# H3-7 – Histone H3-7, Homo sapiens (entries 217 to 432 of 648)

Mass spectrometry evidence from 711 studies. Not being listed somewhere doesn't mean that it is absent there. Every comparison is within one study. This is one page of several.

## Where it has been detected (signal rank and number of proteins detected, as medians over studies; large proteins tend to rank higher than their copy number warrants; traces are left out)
  MD55A3 cells  #380 of 7700 (1 study)
  SK-N-BE(2) cells (Homo sapiens with Human alphaherpesvirus 3)  #330 of 5600 (1 study)
  iPSC-derived myoblasts  #330 of 5700 (1 study)
  intracellular in epithelial cells (Pseudomonas aeruginosa with Homo sapiens)  #290 of 4200 (1 study)
  telencephalic organoids  #340 of 5900 (1 study)
  iPSC-derived cardiac cells  #360 of 6800 (1 study)
  K562 cells  #350 of 6200 (13 studies, middle half 110 to 740)
  enteroids  #350 of 6300 (1 study)
  RS4;11 cells  #340 of 5800 (1 study)
  PSN1 cells  #420 of 8900 (1 study)
  AMO-1 cells  #280 of 3900 (2 studies, 160 to 400)
  U-87 MG cells  #400 of 7900 (2 studies, 75 to 720)
  3D bone model  #260 of 3300 (1 study)
  hepatic stellate cells  #370 of 6400 (1 study)
  alveolar type 2 epithelial cells  #240 of 2600 (1 study)
  THP-1 macrophages  #260 of 3100 (5 studies, 7 to 470)
  CaOV3 cells  #330 of 5000 (1 study)
  iPSC-derived dopaminergic neurons  #440 of 8800 (1 study)
  HL-60 cells  #350 of 5400 (3 studies, 190 to 510)
  OCI-AML3 cells  #340 of 5100 (2 studies, 100 to 580)
  Kasumi-1 cells  #370 of 5900 (1 study)
  liver sinusoidal endothelial cells  #400 of 6800 (1 study)
  HCT116 cells  #360 of 5400 (13 studies, middle half 290 to 960)
  induced pluripotent stem cells  #430 of 7800 (10 studies, middle half 370 to 970)
  SK-MEL-28 cells  #270 of 3100 (1 study)
  meibomian gland carcinoma cells  #300 of 3800 (1 study)
  naive T cells  #360 of 5400 (1 study)
  glomeruli  #310 of 3800 (2 studies, 7 to 620)
  retina  #320 of 4100 (2 studies, 29 to 620)
  SKOV3-IP1 cells  #400 of 6300 (1 study)
  Ramos cells  #420 of 6700 (2 studies, 220 to 610)
  liver  #360 of 5000 (10 studies, middle half 270 to 490)
  cortical organoids  #330 of 4100 (4 studies, 230 to 700)
  granulosa cells  #350 of 4600 (3 studies, 41 to 810)
  Hs 578T cells  #400 of 5800 (1 study)
  PL-21 cells  #390 of 5700 (1 study)
  ML-2 cells  #400 of 5800 (1 study)
  ME-1 cells  #410 of 5800 (1 study)
  A549 cells  #430 of 6400 (17 studies, middle half 340 to 1500)
  OV81.2 cells  #460 of 7200 (1 study)
  iPSC-derived cardiomyocyte differentiation culture  #360 of 4400 (1 study)
  NLF cells  #340 of 3600 (1 study)
  KG-1a cells  #440 of 6000 (1 study)
  hair shaft  #120 of 440 (2 studies, 93 to 150)
  jejunal enterocytes  #450 of 6200 (1 study)
  hepatocytes  #360 of 4000 (4 studies, 150 to 1600)
  heart left ventricle  #430 of 5500 (3 studies, 200 to 3600)
  pericytes (Homo sapiens with Severe acute respiratory syndrome coronavirus 2)  #470 of 6500 (1 study)
  U251 cells  #480 of 6600 (2 studies, 150 to 800)
  gingival fibroblasts (Homo sapiens with Human alphaherpesvirus 1)  #430 of 5200 (1 study)
  HGEK-16 gingival keratinocytes (Homo sapiens with Aggregatibacter actinomycetemcomitans)  #340 of 3300 (1 study)
  OCI-AML5 cells  #460 of 5900 (1 study)
  tumor pericytes  #450 of 5600 (1 study)
  sonicate fluid  #320 of 2700 (1 study)
  imBMEP-A cells  #360 of 3500 (1 study)
  A2780 cells  #470 of 6100 (2 studies, 130 to 820)
  NB4 cells  #470 of 6000 (1 study)
  HGEK-16 gingival keratinocytes  #340 of 3100 (1 study)
  skin  #360 of 3400 (9 studies, middle half 140 to 660)
  HGEK-16 gingival keratinocytes (Homo sapiens with Aggregatibacter aphrophilus)  #360 of 3300 (1 study)
  T47D cells  #370 of 3600 (5 studies, 71 to 3800)
  cerebral cortex  #470 of 5600 (3 studies, 3 to 840)
  PLB-985 cells  #480 of 5900 (1 study)
  HFF-1 cells  #490 of 6000 (2 studies, 480 to 500)
  substantia nigra  #440 of 4800 (3 studies, 26 to 1400)
  melanoma  #550 of 7300 (3 studies, 43 to 4300)
  breast  #420 of 4200 (2 studies, 270 to 570)
  bone marrow mesenchymal stem cells  #410 of 4000 (1 study)
  U2OS cells  #520 of 6400 (7 studies, 65 to 3200)
  H441 cells  #480 of 5300 (2 studies, 32 to 930)
  visceral adipose tissue  #320 of 2300 (1 study)
  EOL-1 cells  #510 of 5900 (1 study)
  iPSC-derived cardiomyocytes  #530 of 6200 (5 studies, 220 to 1300)
  OVCAR-3 cells  #620 of 8700 (2 studies, 120 to 1100)
  liver spheroids  #410 of 3700 (2 studies, 130 to 680)
  HGEK-16 gingival keratinocytes (Homo sapiens with Aggregatibacter aphrophilus with Aggregatibacter actinomycetemcomitans)  #390 of 3300 (1 study)
  pericytes (Homo sapiens with Human immunodeficiency virus 1 with Severe acute respiratory syndrome coronavirus 2)  #540 of 6500 (1 study)
  trophectoderm-like cells  #630 of 8600 (1 study)
  SW480 cells  #610 of 7900 (5 studies, 130 to 1600)
  dental pulp stem cells  #450 of 4400 (1 study)
  Huh7 cells (Homo sapiens with SARS coronavirus)  #550 of 6500 (1 study)
  SD-1 cells  #520 of 5700 (1 study)
  nasal mucosa  #440 of 4000 (1 study)
  semen  #300 of 1800 (1 study)
  HMC3 cells  #640 of 8100 (2 studies, 230 to 1100)
  adipose-derived stem cells  #400 of 3100 (1 study)
  pancreatic islets  #500 of 4700 (3 studies, 130 to 520)
  UT-7 cells  #560 of 5900 (1 study)
  coronary artery endothelial cells  #510 of 4800 (2 studies, 350 to 680)
  muscle-tendon tissue  #410 of 3000 (1 study)
  PANC-1 cells  #680 of 7800 (3 studies, 270 to 820)
  astrocytes (Homo sapiens with Human immunodeficiency virus 1 with Severe acute respiratory syndrome coronavirus 2)  #580 of 5600 (1 study)
  OCI-AML2 cells  #610 of 6100 (1 study)
  KM12 cells  #640 of 6700 (1 study)
  gingival crevicular fluid  #230 of 880 (1 study)
  LNCaP cells  #640 of 6600 (3 studies, 300 to 1300)
  293T cells  #450 of 3200 (1 study)
  JeKo-1 cells  #600 of 5500 (1 study)
  HCT-15 cells  #620 of 5900 (2 studies, 9 to 1200)
  Calu-3 cells (Homo sapiens with Severe acute respiratory syndrome coronavirus 2)  #620 of 5800 (2 studies, 280 to 960)
  skin fibroblasts  #530 of 4300 (6 studies, 71 to 1500)
  hippocampal graft (Homo sapiens with Mus musculus)  #710 of 7600 (1 study)
  palmar fascia  #100 of 160 (1 study)
  PC-3 cells  #700 of 6900 (5 studies, 190 to 2600)
  MV4-11 cells  #690 of 6700 (3 studies, 6 to 890)
  RKO cells  #640 of 5600 (6 studies, 11 to 870)
  LUHMES cells  #590 of 4700 (2 studies, 2 to 1200)
  lung microvascular endothelial cells  #580 of 4600 (1 study)
  HFF-1 cells (Homo sapiens with Monkeypox virus)  #470 of 3000 (1 study)
  kidney cortex  #510 of 3600 (2 studies, 8 to 1000)
  astrocytes (Homo sapiens with Severe acute respiratory syndrome coronavirus 2)  #660 of 5600 (1 study)
  KG-1 cells  #700 of 6000 (1 study)
  air-liquid interface bronchial epithelial cultures (Homo sapiens with Rhinovirus C)  #400 of 1900 (1 study)
  MOLM-13 cells  #820 of 7600 (2 studies, 430 to 1200)
  kidney tubulointerstitium  #780 of 6800 (1 study)
  HEL92.1.7 cells  #740 of 5800 (1 study)
  OVCAR-8 cells  #780 of 6300 (2 studies, 210 to 1300)
  astrocytes  #750 of 5600 (1 study)
  memory T cells  #750 of 5500 (1 study)
  intervertebral disc  #380 of 1400 (1 study)
  Mono-Mac-6 cells  #800 of 6000 (1 study)
  SET-2 cells  #810 of 5900 (1 study)
  colon mucosa  #600 of 3100 (2 studies, 71 to 1100)
  leukocytes  #320 of 880 (1 study)
  SKM-1 cells  #840 of 6000 (1 study)
  Ewing sarcoma cells  #950 of 7300 (1 study)
  UPMM3 cells  #640 of 3200 (1 study)
  placenta barrier model  #970 of 7000 (1 study)
  UPMD2 cells  #660 of 3200 (1 study)
  pancreatic tumor  #1100 of 8200 (2 studies, 690 to 1400)
  spleen  #670 of 3200 (1 study)
  SIG-M5 cells  #910 of 5800 (1 study)
  skeletal muscle  #670 of 3200 (5 studies, 320 to 1300)
  BT-549 cells  #930 of 5900 (2 studies, 53 to 1800)
  left ventricle  #800 of 4300 (3 studies, 240 to 1200)
  SeAx cells  #740 of 3500 (1 study)
  Ishikawa cells  #1000 of 6800 (1 study)
  MOLT-4 cells  #1000 of 6100 (1 study)
  metastatic pancreatic ductal adenocarcinoma tumor  #1100 of 7000 (1 study)
  bone marrow mesenchymal stromal cells  #990 of 5800 (1 study)
  synovial fibroblasts  #830 of 4100 (2 studies, 650 to 1000)
  HFE145 cells  #650 of 2400 (1 study)
  SW620 cells  #670 of 2600 (3 studies, 140 to 1000)
  proximal tubular epithelial cells  #1100 of 6400 (1 study)
  aortic endothelial cells  #1100 of 6100 (2 studies, 14 to 2100)
  NUGC-4 cells  #660 of 2300 (1 study)
  carotid atherosclerotic plaque  #920 of 4400 (1 study)
  MKN45 cells  #700 of 2400 (1 study)
  HAP1 cells  #1200 of 7100 (8 studies, middle half 260 to 2200)
  T24 cells  #1300 of 7700 (2 studies, 610 to 2000)
  MM6 cells  #1200 of 5900 (1 study)
  amniotic fluid  #630 of 1700 (2 studies, 510 to 750)
  NCI-H292 cells  #1200 of 6000 (1 study)
  SUM159PT cells  #1200 of 5600 (3 studies, 280 to 3600)
  tear fluid  #730 of 2100 (4 studies, 240 to 1100)
  glomerulus  #610 of 1400 (3 studies, 130 to 640)
  induced neurons  #1500 of 8700 (2 studies, 130 to 3000)
  OECM-1 cells  #1400 of 6700 (1 study)
  GAMG cells  #1400 of 7000 (2 studies, 900 to 1900)
  iPSC-derived cortical neurons  #1200 of 4600 (1 study)
  RPE1 cells  #1200 of 4200 (2 studies, 200 to 2100)
  H460 cells  #1400 of 6500 (1 study)
  BEAS-2B cells  #1300 of 5100 (2 studies, 140 to 2400)
  SCC13 cells  #1200 of 4400 (1 study)
  circulating osteoprogenitor cells  #960 of 2900 (1 study)
  testis  #1500 of 5700 (1 study)
  Hep3B2.1-7 cells  #1600 of 6600 (1 study)
  92-1 cells  #1100 of 2900 (1 study)
  trophoblast stem cells  #1500 of 5200 (2 studies, 670 to 2400)
  lymphoma cell lines  #2100 of 9100 (1 study)
  uterine fluid  #1100 of 2400 (1 study)
  CD4+CCR6+ T cells  #1600 of 5000 (1 study)
  aortic valve  #1400 of 3800 (1 study)
  N/TERT keratinocytes  #1500 of 4700 (1 study)
  organotypic epidermis  #2000 of 6700 (1 study)
  IMR-32 cells  #1400 of 3200 (1 study)
  U937 cells  #1900 of 6100 (4 studies, 310 to 3600)
  C-28/I2 cells  #1600 of 3800 (1 study)
  B-ALL cells  #1100 of 1800 (1 study)
  LNCaP-abl cells  #1200 of 1900 (1 study)
  ARPE-19 cells  #2500 of 8300 (1 study)
  BT-20 cells  #2500 of 8100 (1 study)
  Ewing sarcoma xenograft tumors (Homo sapiens with Mus musculus)  #2100 of 5600 (1 study)
  A549 cells (Homo sapiens with Human adenovirus C serotype 5)  #2100 of 5600 (1 study)
  kidney tubules  #2000 of 5000 (1 study)
  BT-474 cells  #2200 of 5800 (4 studies, 140 to 3200)
  iPSC-derived retinal pigment epithelium  #2500 of 7600 (1 study)
  SNU-423 cells  #2300 of 6600 (1 study)
  THP-1 cells (Homo sapiens with Mycobacterium marinum)  #1600 of 3100 (1 study)
  UPMM2 cells  #1600 of 3000 (1 study)
  NCI-H929 cells  #2800 of 8500 (1 study)
  mesenchymal stem cells  #2200 of 5100 (2 studies, 660 to 3700)
  bone marrow mesenchymal progenitor cells  #1900 of 3500 (1 study)
  iPSC-derived cardioids  #2100 of 4600 (1 study)
  mammary xenograft tumor (Homo sapiens with Mus musculus)  #2900 of 8100 (1 study)
  prefrontal cortex  #3000 of 8500 (1 study)
  MDA-MB-468 cells  #2600 of 6200 (2 studies, 1300 to 3900)
  Flp-In 293 cells  #2900 of 7700 (1 study)
  craniopharyngioma  #2400 of 5300 (1 study)
  cervical squamous cell carcinoma cells  #2800 of 6300 (1 study)
  premotor cortex  #2200 of 3700 (1 study)
  naive pluripotent stem cells  #2400 of 4300 (1 study)
  JJN-3 cells  #3500 of 8400 (1 study)
  acute myeloid leukemia cells  #2500 of 4300 (1 study)
  kidney tubular epithelial cells  #3900 of 9200 (1 study)
  TEX cells  #3400 of 6800 (1 study)
  foreskin fibroblasts  #3100 of 5700 (2 studies, 130 to 6100)
  OCI-Ly1 cells  #3800 of 7900 (1 study)
  U1 cells (Homo sapiens with Human immunodeficiency virus 1)  #3600 of 6400 (1 study)
  NCI-H1568 cells  #4200 of 7200 (1 study)
  GSC456 glioblastoma stem cells  #4100 of 7000 (1 study)
  pluripotent stem cells  #3700 of 5600 (1 study)
  MDA-MB-231-LM2 cells  #3700 of 5600 (1 study)
  MRC-5 cells (Homo sapiens with Simian adenovirus Y25 with Severe acute respiratory syndrome coronavirus 2)  #4100 of 5900 (1 study)
  HEK293 Flp-In cells  #5000 of 8400 (1 study)
  embryoid bodies  #5400 of 9000 (1 study)